# Escherichia coli D-tagatose-1,6-bisphosphate aldolase subunit GatY (gatY) [P0C8J6]

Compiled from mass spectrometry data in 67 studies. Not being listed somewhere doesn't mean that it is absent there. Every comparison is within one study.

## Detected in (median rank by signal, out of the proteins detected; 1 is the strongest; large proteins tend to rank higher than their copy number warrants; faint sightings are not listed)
adhered cells	rank 46 of 1000 (1 study)
cultured cells (Escherichia coli with Escherichia phage hildybeyeler)	rank 100 of 2400 (1 study)
cultured cells	rank 100 of 1700 (51 studies, middle half 61 to 200)
biofilm	rank 120 of 2100 (2 studies)
bdelloplasts (Escherichia coli with Bdellovibrio bacteriovorus)	rank 68 of 670 (1 study)
cultured cells (Escherichia coli with Escherichia virus T7)	rank 200 of 2700 (1 study)
cultured cells (Escherichia coli with Eggerthella lenta)	rank 140 of 1300 (1 study)
cultured cells (Escherichia coli with Piromyces finnis)	rank 750 of 1600 (1 study)

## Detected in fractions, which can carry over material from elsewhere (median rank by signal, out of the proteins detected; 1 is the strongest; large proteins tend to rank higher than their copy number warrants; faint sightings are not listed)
cultured cells, Tris-soluble fraction	rank 18 of 830 (1 study)
cultured cells, protein aggregates	rank 65 of 2400 (1 study)
cultured cells, insoluble fraction	rank 68 of 1500 (4 studies, 27 to 580)
cultured cells, Tris/Triton X-100-soluble fraction	rank 52 of 820 (1 study)
cultured cells, inclusion bodies	rank 79 of 1100 (1 study)
cultured cells, Tris/SDS-soluble fraction	rank 65 of 650 (1 study)
cultured cells, soluble high molecular weight fraction	rank 110 of 1800 (1 study)
cultured cells, membrane vesicles, gradient fraction 2	rank 100 of 760 (1 study)
cultured cells, membrane vesicles, gradient fraction 8	rank 190 of 2000 (1 study)
cultured cells, outer membrane	rank 90 of 400 (1 study)
cultured cells, membrane vesicles, gradient fraction 11	rank 210 of 1900 (1 study)
cultured cells, membrane vesicles, gradient fraction 3	rank 200 of 1600 (1 study)
cultured cells, membrane vesicles	rank 200 of 1500 (1 study)
cultured cells, membrane vesicles, gradient fraction 7	rank 240 of 2000 (1 study)
cultured cells, membranes	rank 250 of 1600 (2 studies)
cultured cells, membrane vesicles, gradient fraction 6	rank 300 of 2000 (1 study)
cultured cells, membrane vesicles, gradient fraction 4	rank 310 of 2000 (1 study)
cultured cells, membrane vesicles, gradient fraction 5	rank 310 of 2000 (1 study)
cultured cells, soluble fraction	rank 480 of 2100 (1 study)

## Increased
Escherichia coli MG1655 cells grown in LB | dnaKJ and lon deletion vs wild type | 1.5× (n=2)
Escherichia coli K12 cells recovered from titanium discs after 24 h | nanopillar surface NW-850-5 vs smooth titanium control surface | 3.1× (n=3)
uropathogenic Escherichia coli CFT073 cells grown in MOPS glucose minimal medium | aerobic vs anaerobic growth, wild type | 5.4× (n=3)
Escherichia coli K-12 DH5α cells grown in M9LB medium | early stationary phase vs exponential phase | 3.7× (n=3)
OOPS interphase (protein-RNA adducts) from UV-cross-linked Escherichia coli K-12 DH5α cells grown in M9LB medium | early stationary phase vs exponential phase | 1.9× (n=3)
Escherichia coli K-12 MG1655 cells grown in Gutnick minimal medium and nitrogen-starved for 24 h | hfq deletion vs wild type | 2.1× (n=3)
Escherichia coli K-12 MG1655 cultures in minimal medium | 0.45 mM glyphosate from start (chronic) vs vehicle control | 1.7× (n=3)
Escherichia coli K-12 MG1655 cultures in minimal medium | 0.95 mM glyphosate from start (chronic) vs vehicle control | 2.2× (n=3)

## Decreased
Escherichia coli K-12 cells | editing-deficient IleRS vs wild-type IleRS, both with clpB deletion and valine added | 2.6× (n=4)
Escherichia coli K-12 cells | editing-deficient IleRS vs wild-type IleRS, both with clpB deletion and norvaline added | 3.4× (n=4)
Escherichia coli K-12 cells | valine added vs no addition, editing-deficient IleRS with clpB deletion | 4.9× (n=4)
Escherichia coli K-12 cells | norvaline added vs no addition, editing-deficient IleRS with clpB deletion | 2× (n=4)
Escherichia coli K-12 cells | valine added vs no addition, editing-deficient IleRS | 4× (n=4)
Escherichia coli K-12 MG1655 cells grown in MOPS glucose minimal medium | aerobic vs anaerobic growth, wild type | 2.5× (n=3)
Escherichia coli K-12 cells growing in LB | 90 min outgrowth vs stationary phase (0 min) | 2.3× (n=2)
OOPS interphase (protein-RNA adducts) from UV-cross-linked Escherichia coli cells | RNase digestion vs no RNase | 2.3× (n=4)
Escherichia coli K-12 MG1655 cells grown in Gutnick minimal medium and nitrogen-starved for 24 h | sdsR deletion vs wild type | 1.4× (n=3)
Escherichia coli K-12 MG1655 cultures | lon E240K suppressor vs rnpA49 parent, both at 30 C | 1.7× (n=2)
Escherichia coli K-12 MG1655 cultures | lon E240K suppressor vs rnpA49 parent, both at 40 C | 1.6× (n=2)
Escherichia coli BW25113 cells grown anaerobically in LB with nitrate | 2,2'-dipyridyl (iron chelation) vs no chelator, in tusA deletion | 1.6× (n=3)
engineered formatotrophic Escherichia coli K4 strains carrying the mevalonate pathway plasmid | K4M* strain vs K4e parental strain, during mevalonate production | 1.6× (n=4)
engineered formatotrophic Escherichia coli K4 strains carrying the mevalonate pathway plasmid | evolved K4Me1 vs K4e parental strain, during mevalonate production | 1.6× (n=4)
Escherichia coli BW25113 cells grown in M9 minimal medium | glucose plus casamino acids vs glucose only, wild type | 5.3× (n=3)
Escherichia coli BW25113 cells grown in M9 minimal medium | glucose plus casamino acids vs glucose only, argR deletion | 4.8× (n=3)
Escherichia coli cells grown in M9 minimal medium | glucose plus casamino acids vs glucose only, strain LY177 | 4× (n=3)
Escherichia coli BW25113 cells grown in Mueller Hinton broth, exponential phase | tolC ybjP double deletion vs wild type, exponential phase | 1.8× (n=3)

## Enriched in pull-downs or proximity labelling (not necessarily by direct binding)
anti-FLAG pull-downs of peptidisc-reconstituted membrane proteome from Escherichia coli K-12 cells | SecY-SPA pull-down vs control pull-down | 3.2× (n=3)